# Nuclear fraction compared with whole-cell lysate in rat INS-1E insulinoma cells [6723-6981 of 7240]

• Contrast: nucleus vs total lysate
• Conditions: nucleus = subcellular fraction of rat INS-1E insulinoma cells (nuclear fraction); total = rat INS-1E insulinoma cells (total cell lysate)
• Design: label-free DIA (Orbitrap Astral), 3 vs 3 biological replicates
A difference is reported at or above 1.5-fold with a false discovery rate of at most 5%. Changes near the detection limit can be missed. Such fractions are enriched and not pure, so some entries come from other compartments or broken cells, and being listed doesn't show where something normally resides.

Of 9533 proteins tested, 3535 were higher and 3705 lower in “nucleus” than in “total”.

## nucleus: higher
Fam83h (Family with sequence similarity 83, member H): 1.7x, 3/3 agree; Clcn6 (Chloride channel protein): 1.7x, 3/3 agree; Slc25a24 (Solute carrier family 25 member 24): 1.7x, 3/3 agree; Rlc-a (Myosin regulatory light chain RLC-A): 1.7x, 3/3 agree; Rnf168 (E3 ubiquitin-protein ligase RNF168): 1.7x, 3/3 agree; Mfsd8 (Major facilitator superfamily domain containing 8): 1.7x, 3/3 agree; Sema4c (Semaphorin 4C): 1.7x, 3/3 agree; Zfp688 (Zinc finger protein 688): 1.7x, 3/3 agree; Gprasp1 (G protein-coupled receptor associated sorting protein 1): 1.7x, 3/3 agree; Uqcc1 (Ubiquinol-cytochrome c reductase complex assembly factor 1): 1.7x, 3/3 agree; Trmt10c (tRNA methyltransferase 10 homolog C): 1.7x, 3/3 agree; Phtf1 (Protein PHTF1): 1.7x, 3/3 agree; Gata4 (Transcription factor GATA-4): 1.7x, 3/3 agree; Plppr3 (Phospholipid phosphatase-related protein type 3): 1.7x, 3/3 agree; Vldlr (Very low-density lipoprotein receptor): 1.7x, 3/3 agree; Polr2h (DNA-directed RNA polymerases I, II, and III subunit RPABC3): 1.7x, 3/3 agree.
Itga3 (Integrin alpha-3): 1.7x, 3/3 agree; Ociad1 (OCIA domain-containing protein 1): 1.7x, 3/3 agree; Pdlim4 (PDZ and LIM domain protein 4): 1.7x, 3/3 agree; Ago2 (Protein argonaute-2): 1.7x, 3/3 agree; Slc16a11 (Monocarboxylate transporter 11): 1.7x, 3/3 agree; Abcc4 (ATP binding cassette subfamily C member 4): 1.7x, 3/3 agree; Pbx1 (Pre-B-cell leukemia transcription factor 1): 1.7x, 3/3 agree; Baiap2 (BAR/IMD domain-containing adapter protein 2): 1.7x, 3/3 agree; Triobp (TRIO and F-actin binding protein): 1.7x, 3/3 agree; Epb41l1 (Band 4.1-like protein 1): 1.7x, 3/3 agree; Serbp1 (SERPINE1 mRNA-binding protein 1): 1.7x, 3/3 agree; Ccnb2 (Cyclin B2): 1.7x, 3/3 agree; Tcof1 (Treacle ribosome biogenesis factor 1): 1.7x, 3/3 agree; Enpp1 (Ectonucleotide pyrophosphatase/phosphodiesterase family member 1): 1.7x, 3/3 agree; Gigyf2 (GRB10 interacting GYF protein 2): 1.7x, 3/3 agree; Kdm1b ([histone-H3]-N(6),N(6)-dimethyl-L-lysine(4) FAD-dependent demethylase): 1.7x, 3/3 agree.
Tomm70 (Mitochondrial import receptor subunit TOM70): 1.7x, 3/3 agree; Ephb6 (Ephrin type-B receptor 6): 1.7x, 3/3 agree; Mfsd6 (Major facilitator superfamily domain-containing protein 6): 1.7x, 3/3 agree; Ubp1 (Upstream-binding protein 1): 1.7x, 3/3 agree; Pcdhgc5 (Protocadherin gamma subfamily B, 7): 1.7x, 3/3 agree; Khnyn (KH and NYN domain containing): 1.7x, 3/3 agree; Ldb1 (LIM domain binding 1): 1.7x, 3/3 agree; Dennd11 (DENN domain-containing protein 11): 1.7x, 3/3 agree; Cdk7 (Cyclin-dependent kinase 7): 1.7x, 3/3 agree; Trerf1 (Transcriptional regulating factor 1): 1.7x, 3/3 agree; Lrfn3 (Leucine-rich repeat and fibronectin type-III domain-containing protein 3): 1.7x, 3/3 agree; Celf5 (CUGBP, Elav-like family member 5): 1.7x, 3/3 agree; Mbtd1 (Mbt domain containing 1): 1.7x, 3/3 agree; Slc25a51 (Mitochondrial nicotinamide adenine dinucleotide transporter SLC25A51): 1.7x, 3/3 agree; Sdc2 (Syndecan-2): 1.7x, 2/2 agree; Ccdc85c (Coiled-coil domain containing 85C): 1.7x, 3/3 agree.
Syt7 (Synaptotagmin-7): 1.7x, 3/3 agree; Polr2b (DNA-directed RNA polymerase subunit beta): 1.7x, 3/3 agree; Nab1 (NGFI-A-binding protein 1): 1.7x, 3/3 agree; Tbc1d30 (TBC1 domain family member 30): 1.7x, 3/3 agree; Trip12 (E3 ubiquitin-protein ligase): 1.7x, 3/3 agree; Trrap (Transformation/transcription domain-associated protein): 1.7x, 3/3 agree; Gemin5 (Gem-associated protein 5): 1.7x, 3/3 agree; Pum2 (Pumilio RNA-binding family member 2): 1.7x, 3/3 agree; Tnpo2 (Transportin 2): 1.7x, 3/3 agree; Myo9a (Unconventional myosin-IXa): 1.7x, 3/3 agree; Tubgcp2 (Gamma-tubulin complex component): 1.7x, 3/3 agree; Mtarc2 (Mitochondrial amidoxime reducing component 2): 1.7x, 3/3 agree; LOC120097510 (Spindlin-1-like): 1.7x, 3/3 agree; C16h19orf44 (Similar to human chromosome 19 open reading frame 44): 1.7x, 2/2 agree; Gtf2a1 (Transcription initiation factor IIA subunit 1): 1.7x, 3/3 agree; Syt4 (Synaptotagmin-4): 1.7x, 3/3 agree.
Rgs3 (Regulator of G-protein signaling 3): 1.7x, 3/3 agree; Mbnl1 (Muscleblind-like protein 1): 1.7x, 3/3 agree; Dnajc16 (DnaJ homolog subfamily C member 16): 1.7x, 3/3 agree; Hnrnpab (Heterogeneous nuclear ribonucleoprotein A/B): 1.7x, 3/3 agree; Tom1l2 (Target of myb1 like 2 membrane trafficking protein): 1.7x, 3/3 agree; Cntnap1 (Contactin-associated protein 1): 1.7x, 3/3 agree; Rras2 (RAS related 2): 1.7x, 3/3 agree; Cnnm3 (Metal transporter): 1.7x, 3/3 agree; Actr2 (Actin-related protein 2): 1.7x, 3/3 agree; Mbtps1 (Membrane-bound transcription factor site-1 protease): 1.7x, 3/3 agree; Dnajb6 (DnaJ homolog subfamily B member 6): 1.7x, 3/3 agree; Nsun3 (NOP2/Sun RNA methyltransferase 3): 1.7x, 3/3 agree; Cnep1r1 (Nuclear envelope phosphatase-regulatory subunit 1): 1.7x, 3/3 agree; Rps14 (Small ribosomal subunit protein uS11): 1.7x, 3/3 agree; Q6TXF0 (LINE-1 retrotransposable element ORF1 protein): 1.7x, 3/3 agree; Hmx1 (H6 family homeobox 1): 1.7x, 3/3 agree.
Pcgf3 (Polycomb group ring finger 3): 1.7x, 3/3 agree; Prag1 (Inactive tyrosine-protein kinase PRAG1): 1.7x, 3/3 agree; Eapp (E2F-associated phosphoprotein): 1.7x, 3/3 agree; Phb2 (Prohibitin-2): 1.7x, 3/3 agree; Cnot7 (poly(A)-specific ribonuclease): 1.7x, 3/3 agree; Pnma8b (PNMA family member 8B): 1.7x, 3/3 agree; Rpl13l1 (Large ribosomal subunit protein eL13): 1.7x, 3/3 agree; Spire1 (Spire-type actin nucleation factor 1): 1.7x, 3/3 agree; Epc2 (Enhancer of polycomb homolog): 1.7x, 3/3 agree; Tent5a (polynucleotide adenylyltransferase): 1.7x, 3/3 agree; Rpl35al10 (Large ribosomal subunit protein eL33): 1.7x, 3/3 agree; Tfb1m (rRNA adenine N(6)-methyltransferase): 1.7x, 3/3 agree; Syncrip (Heterogeneous nuclear ribonucleoprotein Q): 1.7x, 3/3 agree; Plxna1 (Plexin-A1): 1.6x, 3/3 agree; Cenph (Centromere protein H): 1.6x, 3/3 agree; Dync1h1 (Cytoplasmic dynein 1 heavy chain 1): 1.6x, 3/3 agree.
Fnip2 (Folliculin interacting protein 2): 1.6x, 3/3 agree; Fbxl20 (F-box and leucine-rich repeat protein 20): 1.6x, 3/3 agree; Cep192 (SEH1-like nucleoporin): 1.6x, 3/3 agree; Kif21b (Kinesin-like protein KIF21B): 1.6x, 3/3 agree; Mbnl3 (Muscleblind-like splicing regulator 3): 1.6x, 3/3 agree; Fgfr1 (Fibroblast growth factor receptor): 1.6x, 3/3 agree; C5h9orf85 (Uncharacterized protein): 1.6x, 3/3 agree; Mib1 (E3 ubiquitin-protein ligase MIB1): 1.6x, 3/3 agree; Ddx20 (Probable ATP-dependent RNA helicase DDX20): 1.6x, 3/3 agree; Pdlim5 (PDZ and LIM domain 5): 1.6x, 3/3 agree; Trappc2l (Trafficking protein particle complex subunit 2-like protein): 1.6x, 3/3 agree; Slitrk5 (SLIT and NTRK-like family, member 5): 1.6x, 3/3 agree; Atp6v1a (V-type proton ATPase catalytic subunit A): 1.6x, 3/3 agree; Tmem200a (Transmembrane protein 200A): 1.6x, 3/3 agree; Mpnd (MPN domain-containing protein): 1.6x, 3/3 agree; Gabbr1 (Gamma-aminobutyric acid type B receptor subunit 1): 1.6x, 3/3 agree.
Fmnl2 (Formin-like 2): 1.6x, 3/3 agree; Atp6v1b2 (V-type proton ATPase subunit B, brain isoform): 1.6x, 3/3 agree; Dpp10 (Inactive dipeptidyl peptidase 10): 1.6x, 3/3 agree; ENSRNOG00000064328 (Large ribosomal subunit protein eL21): 1.6x, 3/3 agree; Ythdc2 (3'-5' RNA helicase YTHDC2): 1.6x, 3/3 agree; Scn3a (Sodium channel protein): 1.6x, 3/3 agree; Mcm8 (DNA helicase MCM8): 1.6x, 3/3 agree; Tubgcp4 (Gamma-tubulin complex component): 1.6x, 3/3 agree; Ephb3 (Ephrin type-B receptor 3): 1.6x, 3/3 agree; Plppr2 (Phospholipid phosphatase related 2): 1.6x, 3/3 agree; Rspo4 (R-spondin 4): 1.6x, 3/3 agree; Mmp15 (Matrix metallopeptidase 15): 1.6x, 3/3 agree; Mkrn3 (RING-type E3 ubiquitin transferase): 1.6x, 3/3 agree; Sprtn (DNA-dependent metalloprotease SPRTN): 1.6x, 3/3 agree; Med1 (Mediator of RNA polymerase II transcription subunit 1): 1.6x, 3/3 agree; Rraga (Ras-related GTP-binding protein A): 1.6x, 3/3 agree.
ENSRNOG00000063280 (Small ribosomal subunit protein uS5 C-terminal domain-containing protein): 1.6x, 3/3 agree; Adam15 (Disintegrin and metalloproteinase domain-containing protein 15): 1.6x, 3/3 agree.

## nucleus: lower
Ficd (Protein adenylyltransferase FICD): 1.7x, 3/3 agree; Snx11 (Sorting nexin 11): 1.7x, 3/3 agree; Aga (N(4)-(Beta-N-acetylglucosaminyl)-L-asparaginase): 1.7x, 3/3 agree; Poc5 (Centrosomal protein POC5): 1.7x, 3/3 agree; Pld3 (5'-3' exonuclease PLD3): 1.6x, 3/3 agree; Slc35b3 (Adenosine 3'-phospho 5'-phosphosulfate transporter 2): 1.6x, 3/3 agree; Smc2 (Structural maintenance of chromosomes protein): 1.6x, 3/3 agree; Osbpl10 (Oxysterol-binding protein): 1.6x, 3/3 agree; Endog (Endonuclease): 1.6x, 3/3 agree; Dcun1d4 (DCN1-like protein): 1.6x, 3/3 agree; Dcaf10 (DDB1- and CUL4-associated factor 10): 1.6x, 3/3 agree; Nisch (Nischarin): 1.6x, 3/3 agree; Tbl2 (Transducin beta-like protein 2): 1.6x, 3/3 agree; Rab10 (small monomeric GTPase): 1.6x, 3/3 agree; Bace1 (Beta-secretase 1): 1.6x, 3/3 agree; Pdhb (Pyruvate dehydrogenase E1 component subunit beta, mitochondrial): 1.6x, 3/3 agree; Ppp2r1b (Serine/threonine-protein phosphatase 2A 65 kDa regulatory subunit A beta isoform): 1.6x, 3/3 agree; Rnf213 (Ring finger protein 213): 1.6x, 3/3 agree; Acbd4 (Acyl-CoA binding domain containing 4): 1.6x, 3/3 agree.
Bcl2l2 (Bcl-2-like protein 2): 1.6x, 3/3 agree; Tmed5 (Transmembrane emp24 domain-containing protein 5): 1.6x, 3/3 agree; Ift140 (Intraflagellar transport protein 140 homolog): 1.6x, 3/3 agree; Pkmyt1 (Membrane-associated tyrosine- and threonine-specific cdc2-inhibitory kinase): 1.6x, 3/3 agree; Vrk1 (non-specific serine/threonine protein kinase): 1.6x, 3/3 agree; Ap5s1 (Adaptor related protein complex 5 subunit sigma 1): 1.6x, 2/2 agree; Sncaip (Synuclein, alpha interacting protein): 1.6x, 3/3 agree; Eea1 (Early endosome antigen 1): 1.6x, 3/3 agree; Tlcd3a (TLC domain containing 3A): 1.6x, 3/3 agree; Kif3c (Kinesin-like protein KIF3C): 1.6x, 3/3 agree; Srp72 (Signal recognition particle subunit SRP72): 1.6x, 3/3 agree; Pmpcb (Mitochondrial-processing peptidase subunit beta): 1.6x, 3/3 agree; Fbxo21 (F-box protein 21): 1.6x, 3/3 agree; Setdb1 (SET domain bifurcated histone lysine methyltransferase 1): 1.6x, 3/3 agree; Pnma2 (PNMA family member 2): 1.6x, 3/3 agree; Smg7 (Nonsense-mediated mRNA decay factor): 1.6x, 3/3 agree; Acp2 (Lysosomal acid phosphatase): 1.6x, 3/3 agree; Fam3a (FAM3 metabolism regulating signaling molecule A): 1.6x, 3/3 agree; Vamp7 (Vesicle-associated membrane protein 7): 1.6x, 3/3 agree.
Slc35a5 (Solute carrier family 35, member A5): 1.6x, 2/2 agree; Mmaa (Metabolism of cobalamin associated A): 1.6x, 3/3 agree; Sirt6 (protein acetyllysine N-acetyltransferase): 1.6x, 3/3 agree; Klf16 (KLF transcription factor 16): 1.6x, 3/3 agree; Slc37a4 (Solute carrier family 37 member 4): 1.6x, 3/3 agree; Rundc1 (RUN domain containing 1): 1.6x, 3/3 agree; Eif4g1 (Eukaryotic translation initiation factor 4 gamma 1): 1.6x, 3/3 agree; Pogk (Pogo transposable element derived with KRAB domain): 1.6x, 3/3 agree; Elovl2 (Elongation of very long chain fatty acids protein 2): 1.6x, 3/3 agree; Rb1cc1 (RB1-inducible coiled-coil protein 1): 1.6x, 3/3 agree; Stn1 (CST complex subunit STN1): 1.6x, 3/3 agree; Rap1gap2 (RAP1 GTPase activating protein 2): 1.6x, 3/3 agree; Plscr3 (Phospholipid scramblase 3): 1.6x, 3/3 agree; Il10rb (Tissue factor): 1.6x, 3/3 agree; Idua (Alpha-L-iduronidase): 1.6x, 3/3 agree; Polr1a (DNA-directed RNA polymerase subunit): 1.6x, 3/3 agree; Smc4 (Structural maintenance of chromosomes protein): 1.6x, 3/3 agree; Guf1 (GTP binding elongation factor GUF1): 1.6x, 3/3 agree; Syt17 (Synaptotagmin-17): 1.6x, 3/3 agree.
Ap5b1 (AP-5 complex subunit beta-1): 1.6x, 3/3 agree; Ect2 (Protein ECT2): 1.6x, 3/3 agree; Tmem178a (Transmembrane protein 178A): 1.6x, 3/3 agree; Dscc1 (Sister chromatid cohesion protein DCC1): 1.6x, 3/3 agree; Wdr19 (WD repeat-containing protein 19): 1.6x, 3/3 agree; Mettl15 (12S rRNA N(4)-cytidine methyltransferase METTL15): 1.6x, 3/3 agree; Txndc11 (Thioredoxin domain containing 11): 1.6x, 3/3 agree; Lamb1 (Laminin subunit beta-1): 1.6x, 3/3 agree; Tp53i11 (Tumor protein p53-inducible protein 11): 1.6x, 3/3 agree; Snd1 (Staphylococcal nuclease domain-containing protein 1): 1.6x, 3/3 agree; A0ABK0LR25 (Uncharacterized protein): 1.6x, 3/3 agree; Mrps14 (Mitochondrial ribosomal protein S14): 1.6x, 3/3 agree; RragB (Ras-related GTP-binding protein B): 1.6x, 3/3 agree; Slc9a8 (Sodium/hydrogen exchanger): 1.6x, 3/3 agree; Tmem161b (Transmembrane protein 161B): 1.6x, 3/3 agree; Ccdc149 (Coiled-coil domain containing 149): 1.6x, 3/3 agree; Bod1l1 (Biorientation of chromosomes in cell division 1-like 1): 1.6x, 3/3 agree; Scamp5 (Secretory carrier-associated membrane protein 5): 1.6x, 3/3 agree; Vps26b (VPS26 retromer complex component B): 1.6x, 3/3 agree.
Atp6v1g1 (V-type proton ATPase subunit G): 1.6x, 3/3 agree; St3gal3 (CMP-N-acetylneuraminate-beta-1,4-galactoside alpha-2,3-sialyltransferase): 1.6x, 3/3 agree; Bltp2 (Ribosomal protein S6 kinase related): 1.6x, 3/3 agree; Golt1b (Golgi transport 1B): 1.6x, 3/3 agree; Trim36 (Tripartite motif-containing 36): 1.6x, 3/3 agree; Sec61b (Protein transport protein Sec61 subunit beta): 1.6x, 3/3 agree; Heatr5b (HEAT repeat-containing protein 5B): 1.6x, 3/3 agree; Hmox1 (Heme oxygenase 1): 1.6x, 3/3 agree; Herc3 (HECT and RLD domain containing E3 ubiquitin protein ligase 3): 1.6x, 2/2 agree; Klhdc8b (Kelch domain-containing protein 8B): 1.6x, 3/3 agree; Pja2 (E3 ubiquitin-protein ligase Praja-2): 1.6x, 3/3 agree; Wdr26 (WD repeat-containing protein 26): 1.6x, 3/3 agree; Tmem63c (Osmosensitive cation channel TMEM63C): 1.6x, 3/3 agree; Fam13b (Protein FAM13B): 1.6x, 3/3 agree; Zc3h7b (Zinc finger CCCH-type containing 7B): 1.6x, 3/3 agree; Poglut2 (Protein O-glucosyltransferase 2): 1.6x, 3/3 agree; Eloc (Elongin-C): 1.6x, 3/3 agree; Upf3a (UPF3A, regulator of nonsense mediated mRNA decay): 1.6x, 3/3 agree; Hsd17b10 (3-hydroxyacyl-CoA dehydrogenase type-2): 1.6x, 3/3 agree.
Tram1 (Translocating chain-associated membrane protein 1): 1.6x, 3/3 agree; Eml1 (Echinoderm microtubule-associated protein-like 1): 1.6x, 3/3 agree; Ammecr1l (AMMECR1 like): 1.6x, 3/3 agree; Ccdc97 (Coiled-coil domain containing 97): 1.6x, 3/3 agree; Klf10 (Krueppel-like factor 10): 1.6x, 3/3 agree; Cox10 (Protoheme IX farnesyltransferase, mitochondrial): 1.6x, 3/3 agree; ENSRNOG00000071147 (Potassium channel tetramerization domain containing 21): 1.6x, 3/3 agree; Mgme1 (Mitochondrial genome maintenance exonuclease 1): 1.6x, 3/3 agree; Stard3nl (STARD3 N-terminal like): 1.6x, 3/3 agree; Atat1 (Alpha-tubulin N-acetyltransferase 1): 1.6x, 3/3 agree; Trpc4ap (Transient receptor potential cation channel, subfamily C, member 4 associated protein): 1.6x, 3/3 agree; Tor1a (Torsin-1A): 1.6x, 3/3 agree; Vps39 (VPS39 subunit of HOPS complex): 1.6x, 3/3 agree; Frmd8 (FERM domain-containing protein 8): 1.6x, 3/3 agree; Gad1 (Glutamate decarboxylase 1): 1.6x, 3/3 agree; Elapor2 (Endosome-lysosome associated apoptosis and autophagy regulator family member 2): 1.6x, 3/3 agree; Tbc1d9 (TBC1 domain family member 9): 1.6x, 3/3 agree; Creld1 (Protein disulfide isomerase Creld1): 1.6x, 3/3 agree; Klf13 (KLF transcription factor 13): 1.6x, 3/3 agree.
Acbd5 (Acyl-CoA-binding domain-containing protein 5): 1.6x, 3/3 agree; Agap3 (Arf-GAP with GTPase, ANK repeat and PH domain-containing protein 3): 1.6x, 3/3 agree; Otud7a (ubiquitinyl hydrolase 1): 1.6x, 2/2 agree; H6pd (GDH/6PGL endoplasmic bifunctional protein): 1.6x, 3/3 agree; Dhcr24 (Delta(24)-sterol reductase): 1.6x, 3/3 agree; Tmtc4 (Protein O-mannosyl-transferase TMTC4): 1.6x, 3/3 agree; Aldh2 (aldehyde dehydrogenase (NAD(+))): 1.6x, 3/3 agree; Grk6 (G protein-coupled receptor kinase): 1.6x, 3/3 agree; Mfsd13a (Major facilitator superfamily domain containing 13A): 1.6x, 2/2 agree; Coa3 (Cytochrome c oxidase assembly factor 3): 1.6x, 3/3 agree; Pxmp4 (Peroxisomal membrane protein 4): 1.6x, 3/3 agree; Cd81 (Tetraspanin): 1.6x, 3/3 agree; Gabpb2 (GA binding protein transcription factor subunit beta 2): 1.6x, 3/3 agree; Afg3l1 (AFG3 (ATPase family gene 3)-like 1): 1.6x, 3/3 agree; Pdss1 (All trans-polyprenyl-diphosphate synthase PDSS1): 1.6x, 3/3 agree.